Title: Sus scrofa peptidyl-prolyl cis-trans isomerase FKBP1A (NP_001033089.1)

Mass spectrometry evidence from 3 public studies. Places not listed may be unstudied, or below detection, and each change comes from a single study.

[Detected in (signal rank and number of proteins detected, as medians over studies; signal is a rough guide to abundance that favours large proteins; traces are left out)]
  muscle satellite cells	no. 160 of 2700 (1 study)
  skeletal muscle	no. 230 of 1800 (2 studies, 180 to 280)
  heart	no. 200 of 1300 (2 studies, 190 to 200)
  skeletal muscle (thigh)	no. 250 of 1700 (1 study)
  triceps brachii muscle	no. 180 of 950 (1 study)
  biceps femoris muscle	no. 180 of 910 (1 study)
  skeletal muscle (upper arm)	no. 250 of 1600 (1 study)